## Ig lambda variable (A0A291NH67), Felis catus

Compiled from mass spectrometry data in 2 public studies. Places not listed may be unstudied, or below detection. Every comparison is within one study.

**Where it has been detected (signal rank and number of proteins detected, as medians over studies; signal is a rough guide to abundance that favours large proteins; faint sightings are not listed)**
- blood serum: rank 270 of 1600 (1 study)
- renal medulla: rank 590 of 2400 (1 study)
- renal cortex: rank 820 of 2600 (1 study)